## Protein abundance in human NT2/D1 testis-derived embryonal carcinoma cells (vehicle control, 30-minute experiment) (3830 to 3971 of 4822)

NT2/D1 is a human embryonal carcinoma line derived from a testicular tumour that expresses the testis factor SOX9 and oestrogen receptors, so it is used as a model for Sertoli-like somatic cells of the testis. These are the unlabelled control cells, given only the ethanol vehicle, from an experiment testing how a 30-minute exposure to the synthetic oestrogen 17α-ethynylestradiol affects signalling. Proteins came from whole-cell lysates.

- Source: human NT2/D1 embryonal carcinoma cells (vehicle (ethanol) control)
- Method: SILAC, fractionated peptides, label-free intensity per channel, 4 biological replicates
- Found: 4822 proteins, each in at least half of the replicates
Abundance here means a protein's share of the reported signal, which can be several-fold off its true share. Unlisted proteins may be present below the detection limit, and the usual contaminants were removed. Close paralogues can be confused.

gene	protein	abundance (ppm)
NEO1	Neogenin	4.2
CXCL12	Stromal cell-derived factor 1	4.2
STAM2	Signal transducing adapter molecule 2	4.2
PDIA5	Protein disulfide-isomerase A5	4.2
ZIC2	Zinc finger protein ZIC 2	4.2
ASF1A	Histone chaperone ASF1A	4.2
NISCH	Nischarin	4.2
CDC40	Pre-mRNA-processing factor 17	4.1
RASAL2	Ras GTPase-activating protein nGAP	4.1
FERRY3	Ferry endosomal RAB5 effector complex subunit 3	4.1
ZNF622	Cytoplasmic 60S subunit biogenesis factor ZNF622	4.1
GM2A	Ganglioside GM2 activator	4.1
UBAP1	Ubiquitin-associated protein 1	4.1
PATL1	Protein PAT1 homolog 1	4.1
ACP2	Lysosomal acid phosphatase	4.1
SAC3D1	SAC3 domain-containing protein 1	4.1
BET1	BET1 homolog	4.1
ABHD11	sn-1-specific diacylglycerol lipase ABHD11	4.1
PTAR1	Protein prenyltransferase alpha subunit repeat-containing protein 1	4.1
VRK2	Serine/threonine-protein kinase VRK2	4.1
RASSF8	Ras association domain-containing protein 8	4.1
AKT1S1	Proline-rich AKT1 substrate 1	4
RRP7A	Ribosomal RNA-processing protein 7 homolog A	4
RAB23	Ras-related protein Rab-23	4
AGPAT4	1-acyl-sn-glycerol-3-phosphate acyltransferase delta	4
NOCT	Nocturnin	4
ANAPC7	Anaphase-promoting complex subunit 7	4
NDRG2	Protein NDRG2	4
TRMT2B	tRNA (uracil-5-)-methyltransferase homolog B	4
SLC25A17	Peroxisomal membrane protein PMP34	4
TDRP	Testis development-related protein	4
CD151	CD151 antigen	4
EIF2D	Eukaryotic translation initiation factor 2D	4
RWDD1	RWD domain-containing protein 1	4
FMNL2/FMNL3	Formin-like protein 2	4
DYRK1A	Dual specificity tyrosine-phosphorylation-regulated kinase 1A	4
PMS2	Mismatch repair endonuclease PMS2	4
SETD2	Histone-lysine N-methyltransferase SETD2	4
CDCA3	Cell division cycle-associated protein 3	4
BOD1	Biorientation of chromosomes in cell division protein 1	3.9
HELZ	Probable helicase with zinc finger domain	3.9
IGF1R	Insulin-like growth factor 1 receptor	3.9
RB1	Retinoblastoma-associated protein	3.9
YEATS2	YEATS domain-containing protein 2	3.9
MRGBP	MRG/MORF4L-binding protein	3.9
IREB2	Iron-responsive element-binding protein 2	3.9
SORL1	Sortilin-related receptor	3.9
COMMD7	COMM domain-containing protein 7	3.9
ZMYM1	Zinc finger MYM-type protein 1	3.9
CCNYL1	Cyclin-Y-like protein 1	3.9
SDF2	Stromal cell-derived factor 2	3.9
MYOF/ATP6V0B/ATP2C2	Myoferlin	3.9
DCAF8	DDB1- and CUL4-associated factor 8	3.9
GTF2H2/GTF2H2C	General transcription factor IIH subunit 2	3.9
CDC37L1	Hsp90 co-chaperone Cdc37-like 1	3.9
TTK	Dual specificity protein kinase TTK	3.8
VKORC1L1	Vitamin K epoxide reductase complex subunit 1-like protein 1	3.8
GSTCD	Glutathione S-transferase C-terminal domain-containing protein	3.8
CCDC137	Coiled-coil domain-containing protein 137	3.8
NPC1	NPC intracellular cholesterol transporter 1	3.8
TMEM165	Putative divalent cation/proton antiporter TMEM165	3.8
TRIM65	E3 ubiquitin-protein ligase TRIM65	3.8
FHL1	Four and a half LIM domains protein 1	3.8
SNUPN	Snurportin-1	3.8
HOOK3	Protein Hook homolog 3	3.8
TIAM1	Rho guanine nucleotide exchange factor TIAM1	3.8
CHTF18	Chromosome transmission fidelity protein 18 homolog	3.8
CCNA2	Cyclin-A2	3.8
TOP3A	DNA topoisomerase 3-alpha	3.8
ANAPC4	Anaphase-promoting complex subunit 4	3.8
DGKZ	Diacylglycerol kinase zeta	3.8
TANGO6	Transport and Golgi organization protein 6 homolog	3.8
ARPP19	cAMP-regulated phosphoprotein 19	3.8
CRLF3	Cytokine receptor-like factor 3	3.8
MARK3	MAP/microtubule affinity-regulating kinase 3	3.8
NFE2L2/TECPR1	Nuclear factor erythroid 2-related factor 2	3.8
RNGTT	mRNA-capping enzyme	3.8
COMMD3	COMM domain-containing protein 3	3.8
TBL1Y	F-box-like/WD repeat-containing protein TBL1Y	3.8
WDR59	GATOR2 complex protein WDR59	3.8
EPHA2	Ephrin type-A receptor 2	3.7
FRG1	Protein FRG1	3.7
VGF	Neurosecretory protein VGF	3.7
BRMS1	Breast cancer metastasis-suppressor 1	3.7
PDCD2L	Programmed cell death protein 2-like	3.7
LIPA	Lysosomal acid lipase/cholesteryl ester hydrolase	3.7
ELOVL5	Very long chain fatty acid elongase 5	3.7
KDM3A	Lysine-specific demethylase 3A	3.7
STAG1	Cohesin subunit SA-1	3.7
DHX8	ATP-dependent RNA helicase DHX8	3.7
MPZL1	Myelin protein zero-like protein 1	3.7
IFRD2	Interferon-related developmental regulator 2	3.7
PSMG3	Proteasome assembly chaperone 3	3.7
MAPK3	Mitogen-activated protein kinase 3	3.7
QNG1	Queuosine 5'-phosphate N-glycosylase/hydrolase	3.7
FSD1	Fibronectin type III and SPRY domain-containing protein 1	3.7
TM9SF1	Transmembrane 9 superfamily member 1	3.7
SLC39A1	Zinc transporter ZIP1	3.6
MTCL2	Microtubule cross-linking factor 2	3.6
RERE	Arginine-glutamic acid dipeptide repeats protein	3.6
PHF3	PHD finger protein 3	3.6
CPA2	Carboxypeptidase A2	3.6
MED27	Mediator of RNA polymerase II transcription subunit 27	3.6
CRBN	Protein cereblon	3.6
RMDN1	Regulator of microtubule dynamics protein 1	3.6
PIGS	GPI-anchor transamidase component PIGS	3.6
GMEB1	Glucocorticoid modulatory element-binding protein 1	3.6
GCA	Grancalcin	3.6
PANX1	Pannexin-1	3.6
CHPF	Chondroitin sulfate synthase 2	3.6
FAM91A1	Protein FAM91A1	3.6
RRP8	Ribosomal RNA-processing protein 8	3.6
UBXN6	UBX domain-containing protein 6	3.6
TRIAP1	TP53-regulated inhibitor of apoptosis 1	3.6
TPBG	Trophoblast glycoprotein	3.6
PIAS4	E3 SUMO-protein ligase PIAS4	3.6
CKAP2	Cytoskeleton-associated protein 2	3.6
CARMIL1	F-actin-uncapping protein LRRC16A	3.6
MAN2A1	Alpha-mannosidase 2	3.6
USP32	Ubiquitin carboxyl-terminal hydrolase 32	3.6
STX10	Syntaxin-10	3.6
EXTL2	Exostosin-like 2	3.6
CXXC1	CXXC-type zinc finger protein 1	3.5
VLDLR	Very low-density lipoprotein receptor	3.5
CEP85L/SLC6A19	Centrosomal protein of 85 kDa-like	3.5
DCAKD	Dephospho-CoA kinase domain-containing protein	3.5
GGA3	ADP-ribosylation factor-binding protein GGA3	3.5
HYPK	Huntingtin-interacting protein K	3.5
TMED5	Transmembrane emp24 domain-containing protein 5	3.5
VPS41	Vacuolar protein sorting-associated protein 41 homolog	3.5
PIGU	GPI-anchor transamidase component PIGU	3.5
SMIM12	Small integral membrane protein 12	3.5
SLC39A10	Zinc transporter ZIP10	3.4
UTP18	U3 small nucleolar RNA-associated protein 18 homolog	3.4
NSMCE2/ZNF774	E3 SUMO-protein ligase NSE2	3.4
TMEM209	Transmembrane protein 209	3.4
OSGEP	tRNA N6-adenosine threonylcarbamoyltransferase	3.4
IMP4	U3 small nucleolar ribonucleoprotein protein IMP4	3.4
PUM2	Pumilio homolog 2	3.4
PIP4K2B	Phosphatidylinositol 5-phosphate 4-kinase type-2 beta	3.4
BAZ2A	Bromodomain adjacent to zinc finger domain protein 2A	3.4
SNX30	Sorting nexin-30	3.4